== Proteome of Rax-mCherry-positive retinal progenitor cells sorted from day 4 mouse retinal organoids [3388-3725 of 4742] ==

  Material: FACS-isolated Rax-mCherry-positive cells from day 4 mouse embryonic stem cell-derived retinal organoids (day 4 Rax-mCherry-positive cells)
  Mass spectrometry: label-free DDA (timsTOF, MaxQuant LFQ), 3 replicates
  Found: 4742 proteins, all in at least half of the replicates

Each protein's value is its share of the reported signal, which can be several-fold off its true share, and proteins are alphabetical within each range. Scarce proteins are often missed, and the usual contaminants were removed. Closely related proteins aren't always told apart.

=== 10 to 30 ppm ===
Gene	Name
2700097O09Rik	RIKEN cDNA 2700097O09 gene
5730455P16Rik	Protein Njmu-R1
Aasdhppt	L-aminoadipate-semialdehyde dehydrogenase-phosphopantetheinyl transferase
Abhd10	Palmitoyl-protein thioesterase ABHD10, mitochondrial
Adam17	Disintegrin and metalloproteinase domain-containing protein 17
Aen	Apoptosis-enhancing nuclease
Aga	N(4)-(beta-N-acetylglucosaminyl)-L-asparaginase
Alkbh8	tRNA (carboxymethyluridine(34)-5-O)-methyltransferase ALKBH8
Angel2	Protein angel homolog 2
Ap1s1	AP-1 complex subunit sigma-1A
Apoo	MICOS complex subunit Mic26
Arfgef2/Arfgef1	Brefeldin A-inhibited guanine nucleotide-exchange protein 2
Arhgef1	Rho guanine nucleotide exchange factor 1
Armc8	Armadillo repeat-containing protein 8
Ascc1	Activating signal cointegrator 1 complex subunit 1
Atf2	Cyclic AMP-dependent transcription factor ATF-2
Atg5	Autophagy protein 5
Atp6ap2	Renin receptor
Atp6v0a1	V-type proton ATPase 116 kDa subunit a 1
Atp6v0c	V-type proton ATPase 16 kDa proteolipid subunit c
Babam2	BRISC and BRCA1-A complex member 2
Bcl7c	B-cell CLL/lymphoma 7 protein family member C
Bcl9	B-cell CLL/lymphoma 9 protein
Bdh1	D-beta-hydroxybutyrate dehydrogenase, mitochondrial
Bicra	BRD4-interacting chromatin-remodeling complex-associated protein
Blvrb	Flavin reductase (NADPH)
Bod1l	Biorientation of chromosomes in cell division protein 1-like 1
Bptf	Bromodomain PHD finger transcription factor
Casp9	Caspase-9
Cbl	E3 ubiquitin-protein ligase CBL
Cbx2	Chromobox protein homolog 2
Ccdc12	Coiled-coil domain-containing protein 12
Ccdc127	Coiled-coil domain-containing protein 127
Cdca3	Cell division cycle-associated protein 3
Cdk11b	Cyclin-dependent kinase 11B
Chaf1a	Chromatin assembly factor 1 subunit A
Chchd1	Small ribosomal subunit protein mS37
Chchd5	Coiled-coil-helix-coiled-coil-helix domain-containing protein 5
Chchd6	MICOS complex subunit Mic25
Chd1	Chromodomain-helicase-DNA-binding protein 1
Cip2a	Protein CIP2A
Clcn5	H(+)/Cl(-) exchange transporter 5
Clybl	Citramalyl-CoA lyase, mitochondrial
Cmip	C-Maf-inducing protein
Cog4	Conserved oligomeric Golgi complex subunit 4
Col18a1	Collagen alpha-1(XVIII) chain
Cop1	E3 ubiquitin-protein ligase COP1
Coro1a	Coronin-1A
Cox15	Heme A synthase COX15
Crtap	Cartilage-associated protein
Ctr9	RNA polymerase-associated protein CTR9 homolog
Ctu1	Cytoplasmic tRNA 2-thiolation protein 1
Dclk1	Serine/threonine-protein kinase DCLK1
Dennd10	DENN domain-containing protein 10
Dhtkd1	2-oxoadipate dehydrogenase complex component E1
Dync2h1	Cytoplasmic dynein 2 heavy chain 1
Ehd4	EH domain-containing protein 4
Eif2ak2	Interferon-induced, double-stranded RNA-activated protein kinase
Elmo2	Engulfment and cell motility protein 2
Epha7	Ephrin type-A receptor 7
Epn1	Epsin-1
Ercc3	General transcription and DNA repair factor IIH helicase/translocase subunit XPB
Eri3	ERI1 exoribonuclease 3
Ermn	Ermin
Ess2	Splicing factor ESS-2 homolog
Fanci	Fanconi anemia group I protein homolog
Fbxo21	F-box only protein 21
Fbxo38	F-box only protein 38
Fgfr1	Fibroblast growth factor receptor 1
Fn3krp	Ketosamine-3-kinase
Fndc3a	Fibronectin type-III domain-containing protein 3A
Fsd1l	FSD1-like protein
Gab1	GRB2-associated-binding protein 1
Gabpb1	GA-binding protein subunit beta-1
Gatd1	Glutamine amidotransferase-like class 1 domain-containing protein 1
Gbf1	Golgi-specific brefeldin A-resistance guanine nucleotide exchange factor 1
Ggct	Gamma-glutamylcyclotransferase
Gnb4	Guanine nucleotide-binding protein subunit beta-4
Gpd1l	Glycerol-3-phosphate dehydrogenase 1-like protein
Gpn3	GPN-loop GTPase 3
Gpx7	Glutathione peroxidase 7
Gspt2	Eukaryotic peptide chain release factor GTP-binding subunit ERF3B
Gtf2ird1	General transcription factor II-I repeat domain-containing protein 1
Gzf1	GDNF-inducible zinc finger protein 1
Hagh	Hydroxyacylglutathione hydrolase, mitochondrial
Haus1	HAUS augmin-like complex subunit 1
Helz	Probable helicase with zinc finger domain
Hira	Protein HIRA
Hs2st1	Heparan sulfate 2-O-sulfotransferase 1
Hspa13	Heat shock 70 kDa protein 13
Htra2	Serine protease HTRA2, mitochondrial
Ifi30	Gamma-interferon-inducible lysosomal thiol reductase
Ikbkb	Inhibitor of nuclear factor kappa-B kinase subunit beta
Ikbkg	NF-kappa-B essential modulator
Ints8	Integrator complex subunit 8
Isca2	Iron-sulfur cluster assembly 2 homolog, mitochondrial
Jup	Junction plakoglobin
Kat7	Histone acetyltransferase KAT7
Kbtbd4	Kelch repeat and BTB domain-containing protein 4
Kdm6a	Lysine-specific demethylase 6A
Klhl22	Kelch-like protein 22
Kmt2d	Histone-lysine N-methyltransferase 2D
Kras	GTPase KRas
Las1l	Ribosomal biogenesis protein LAS1L
Leng8	Leukocyte receptor cluster member 8 homolog
Limk2	LIM domain kinase 2
Lonp2	Lon protease homolog 2, peroxisomal
Lzic	Protein LZIC
Maea	E3 ubiquitin-protein transferase MAEA
Map4k4	Mitogen-activated protein kinase kinase kinase kinase 4
Mapk8	Mitogen-activated protein kinase 8
Mcm10	Protein MCM10 homolog
Mcrip1	Mapk-regulated corepressor-interacting protein 1
Mea1	Male-enhanced antigen 1
Med29	Mediator of RNA polymerase II transcription subunit 29
Med8	Mediator of RNA polymerase II transcription subunit 8
Mex3d	RNA-binding protein MEX3D
Mgst3	Glutathione S-transferase 3, mitochondrial
Mindy4	Probable ubiquitin carboxyl-terminal hydrolase MINDY-4
Mrc2	C-type mannose receptor 2
Mrpl18	Large ribosomal subunit protein uL18m
Mrpl41	Large ribosomal subunit protein mL41
Mrpl53	Large ribosomal subunit protein mL53
Mrps11	Small ribosomal subunit protein uS11m
Mrps15	Small ribosomal subunit protein uS15m
Mrps21	Small ribosomal subunit protein bS21m
Mrps6	Small ribosomal subunit protein bS6m
Msantd2	Myb/SANT-like DNA-binding domain-containing protein 2
Mycbp	c-Myc-binding protein
Myl9	Myosin regulatory light polypeptide 9
Naa11	N-alpha-acetyltransferase 11
Naa20	N-alpha-acetyltransferase 20
Natd1	Protein NATD1
Ncaph2	Condensin-2 complex subunit H2
Ncdn	Neurochondrin
Ncoa3	Nuclear receptor coactivator 3
Ndufaf7	Protein arginine methyltransferase NDUFAF7, mitochondrial
Ndufb3	NADH dehydrogenase [ubiquinone] 1 beta subcomplex subunit 3
Necap2	Adaptin ear-binding coat-associated protein 2
Nfs1	Cysteine desulfurase
Nipsnap2	Protein NipSnap homolog 2
Nme3	Nucleoside diphosphate kinase 3
Nsd3	Histone-lysine N-methyltransferase NSD3
Ntpcr	Cancer-related nucleoside-triphosphatase homolog
Nudt9	ADP-ribose pyrophosphatase, mitochondrial
Obscn	Obscurin
Oxa1l	Mitochondrial inner membrane protein OXA1L
Pak3	Serine/threonine-protein kinase PAK 3
Pank4	4'-phosphopantetheine phosphatase
Pard6b	Partitioning defective 6 homolog beta
Pcgf2	Polycomb group RING finger protein 2
Pde6d	Retinal rod rhodopsin-sensitive cGMP 3',5'-cyclic phosphodiesterase subunit delta
Pdia5	Protein disulfide-isomerase A5
Pdlim1	PDZ and LIM domain protein 1
Pdlim7	PDZ and LIM domain protein 7
Pdxk	Pyridoxal kinase
Pinx1	PIN2/TERF1-interacting telomerase inhibitor 1
Pkn1	Serine/threonine-protein kinase N1
Plxna1	Plexin-A1
Polr1h	DNA-directed RNA polymerase I subunit RPA12
Polr2m	DNA-directed RNA polymerase II subunit GRINL1A
Polr3k	DNA-directed RNA polymerase III subunit RPC10
Pop4	Ribonuclease P protein subunit p29
Ppfibp1	Liprin-beta-1
Ppt2	Lysosomal thioesterase PPT2
Prag1	Inactive tyrosine-protein kinase PRAG1
Prcp	Lysosomal Pro-X carboxypeptidase
Prmt9	Protein arginine N-methyltransferase 9
Ptgis	Prostacyclin synthase
Ptpra	Receptor-type tyrosine-protein phosphatase alpha
Qrsl1	Glutamyl-tRNA(Gln) amidotransferase subunit A, mitochondrial
Rab31/Rab22a	Ras-related protein Rab-31
Rab35	Ras-related protein Rab-35
Rab4a	Ras-related protein Rab-4A
Rabepk	Rab9 effector protein with kelch motifs
Rars2	Probable arginine--tRNA ligase, mitochondrial
Rax	Retinal homeobox protein Rx
Rbm12b2/Rbm12b1	RNA-binding protein 12B-B
Recql	ATP-dependent DNA helicase Q1
Repin1	DNA-binding protein REPIN1
Rexo2	Oligoribonuclease, mitochondrial
Rfx3	Transcription factor RFX3
Rnf113a1	Ring finger protein 113A1
Rnf214	RING finger protein 214
Rps6kb1	Ribosomal protein S6 kinase beta-1
Rraga	Ras-related GTP-binding protein A
Rragd	Ras-related GTP-binding protein D
Rrp36	Ribosomal RNA processing protein 36 homolog
Rufy3	Protein RUFY3
Sco1	Protein SCO1 homolog, mitochondrial
Sgf29	SAGA-associated factor 29
Sirt1	NAD-dependent protein deacetylase sirtuin-1
Slc35a4	
Slu7	Pre-mRNA-splicing factor SLU7
Smad5	Mothers against decapentaplegic homolog 5
Snapin	SNARE-associated protein Snapin
Sp1	Transcription factor Sp1
Spast	Spastin
Spata13	Spermatogenesis-associated protein 13
Sphk2	Sphingosine kinase 2
Sumf2	Inactive C-alpha-formylglycine-generating enzyme 2
Synj2bp	Synaptojanin-2-binding protein
Tada3	Transcriptional adapter 3
Tarbp2	RISC-loading complex subunit TARBP2
Tcf20	Transcription factor 20
Thada	tRNA (32-2'-O)-methyltransferase regulator THADA
Timm21	Mitochondrial import inner membrane translocase subunit Tim21
Tipin	TIMELESS-interacting protein
Tle3	Transducin-like enhancer protein 3
Tm9sf3	Transmembrane 9 superfamily member 3
Tmem126a	Transmembrane protein 126A
Tmem165	Putative divalent cation/proton antiporter TMEM165
Tmem9	Proton-transporting V-type ATPase complex assembly regulator TMEM9
Top3a	DNA topoisomerase 3-alpha
Trappc4	Trafficking protein particle complex subunit 4
Trim27	Zinc finger protein RFP
Trim35	E3 ubiquitin-protein ligase TRIM35
Trip4	Activating signal cointegrator 1
Trir	Telomerase RNA component interacting RNase
Tsen15	tRNA-splicing endonuclease subunit Sen15
Tstd2	Thiosulfate sulfurtransferase/rhodanese-like domain-containing protein 2
Txnl4b	Thioredoxin-like protein 4B
Ube2f	NEDD8-conjugating enzyme UBE2F
Ube2o	(E3-independent) E2 ubiquitin-conjugating enzyme UBE2O
Ubtf	Nucleolar transcription factor 1
Uevld	Ubiquitin-conjugating enzyme E2 variant 3
Uqcr11	Cytochrome b-c1 complex subunit 10
Uros	Uroporphyrinogen-III synthase
Vat1l	Synaptic vesicle membrane protein VAT-1 homolog-like
Vma22	Vacuolar ATPase assembly protein VMA22
Vps18	Vacuolar protein sorting-associated protein 18 homolog
Vps33b	Vacuolar protein sorting-associated protein 33B
Vps4a	Vacuolar protein sorting-associated protein 4A
Vps51	Vacuolar protein sorting-associated protein 51 homolog
Vrk3	Serine/threonine-protein kinase VRK3
Wasf1	Actin-binding protein WASF1
Wbp4	WW domain-binding protein 4
Wdr59	GATOR2 complex protein WDR59
Wnk1	Serine/threonine-protein kinase WNK1
Wrnip1	ATPase WRNIP1
Xxylt1	Xyloside xylosyltransferase 1
Yeats2	YEATS domain-containing protein 2
Yju2	Splicing factor YJU2
Zmat3	Zinc finger matrin-type protein 3
Zmpste24	CAAX prenyl protease 1 homolog
Zmym1	Zinc finger, MYM domain containing 1
Zmynd11	Zinc finger MYND domain-containing protein 11
Znf280d	Zinc finger protein 280D
Znf428	Zinc finger protein 428
Znf609	Zinc finger protein 609
Znf800	Zinc finger protein 800

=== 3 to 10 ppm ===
Gene	Protein name
Anks1a	Ankyrin repeat and SAM domain-containing protein 1A
Apbb1	Amyloid beta precursor protein binding family B member 1
Arb2a	Cotranscriptional regulator ARB2A
Arl6ip1	ADP-ribosylation factor-like protein 6-interacting protein 1
Atp5f1e	ATP synthase F(1) complex subunit epsilon, mitochondrial
Bag1	BAG family molecular chaperone regulator 1
Bphl	Serine hydrolase BPHL
Carnmt1	Carnosine N-methyltransferase
Cbr4	3-oxoacyl-[acyl-carrier-protein] reductase
Chd1l	Chromodomain-helicase-DNA-binding protein 1-like
Chd8	Chromodomain-helicase-DNA-binding protein 8
Cnot4	CCR4-NOT transcription complex subunit 4
Dctn6	Dynactin subunit 6
Ddx28	Probable ATP-dependent RNA helicase DDX28
Dhrs7b	Dehydrogenase/reductase SDR family member 7B
Dhx16	Pre-mRNA-splicing factor ATP-dependent RNA helicase DHX16
Dhx34	Probable ATP-dependent RNA helicase DHX34
Dsn1	Kinetochore-associated protein DSN1 homolog
Eif1ad	Probable RNA-binding protein EIF1AD
Ep300	Histone acetyltransferase p300
Ermp1	Endoplasmic reticulum metallopeptidase 1
Exoc1	Exocyst complex component 1
FAM120A	Constitutive coactivator of PPAR-gamma-like protein 1
Fhip2a	FHF complex subunit HOOK interacting protein 2A
Fpgs	Folylpolyglutamate synthase, mitochondrial
Gk	Glycerol kinase
Glb1	Beta-galactosidase
Gng2	Guanine nucleotide-binding protein G(I)/G(S)/G(O) subunit gamma-2
Ing1	Inhibitor of growth protein 1
Ing3	Inhibitor of growth protein 3
Kctd15	BTB/POZ domain-containing protein KCTD15
Kdm2a	Lysine-specific demethylase 2A
Klc4	Kinesin light chain 4
L3mbtl3	Lethal(3)malignant brain tumor-like protein 3
Lrif1	Ligand-dependent nuclear receptor-interacting factor 1
Mad2l1bp	MAD2L1-binding protein
Map3k20	Mitogen-activated protein kinase kinase kinase 20
Mastl	Serine/threonine-protein kinase greatwall
Med27	Mediator of RNA polymerase II transcription subunit 27
Med6	Mediator of RNA polymerase II transcription subunit 6
Meis2/Meis1	Homeobox protein Meis2
Mettl27	Methyltransferase like 27
Mfn1	Mitofusin-1
Mrpl30	Large ribosomal subunit protein uL30m
Mrpl32	Large ribosomal subunit protein bL32m
Mrps26	Small ribosomal subunit protein mS26
N4bp2l2	NEDD4-binding protein 2-like 2
Ndn	Necdin
Ntaq1	Protein N-terminal glutamine amidohydrolase
Nudt1	Oxidized purine nucleoside triphosphate hydrolase
Nudt10/Nudt11	Diphosphoinositol polyphosphate phosphohydrolase 3-alpha
Orc6	Origin recognition complex subunit 6
Paxbp1	PAX3- and PAX7-binding protein 1
Pc	Pyruvate carboxylase, mitochondrial
Pclaf	PCNA-associated factor
Pctp	Phosphatidylcholine transfer protein
Pgghg	Protein-glucosylgalactosylhydroxylysine glucosidase
Phip	PH-interacting protein
Plcb3	1-phosphatidylinositol 4,5-bisphosphate phosphodiesterase beta-3
Pop7	Ribonuclease P protein subunit p20
Ppp1r21	Protein phosphatase 1 regulatory subunit 21
Proser1	Proline and serine-rich protein 1
Q3TQI7	Splicing factor C9orf78 homolog
Rabl2	Rab-like protein 2A
Ralgps2	Ras-specific guanine nucleotide-releasing factor RalGPS2
Ranbp10	Ran-binding protein 10
Rasa1	Ras GTPase-activating protein 1
Rbm28	RNA-binding protein 28
Sestd1	SEC14 domain and spectrin repeat-containing protein 1
Shroom2	Protein Shroom2
Snx4	Sorting nexin-4
Snx9	Sorting nexin-9
Srp19	Signal recognition particle 19 kDa protein
Tada1	Transcriptional adapter 1
Taf6l	TAF6-like RNA polymerase II p300/CBP-associated factor-associated factor 65 kDa subunit 6L
Tax1bp3	Tax1-binding protein 3
Tbpl1	TATA box-binding protein-like 1
Tgs1	Trimethylguanosine synthase
Thrap3	Thyroid hormone receptor-associated protein 3
Trmt11	tRNA (guanine(10)-N(2))-methyltransferase TRMT11
Tsr2	Pre-rRNA-processing protein TSR2 homolog
Ttc33	Tetratricopeptide repeat protein 33
Vipas39	Spermatogenesis-defective protein 39 homolog
Wwp2	NEDD4-like E3 ubiquitin-protein ligase WWP2
Zfp41	Zinc finger protein 41
Znf593	Zinc finger protein 593
Zyg11b	Protein zyg-11 homolog B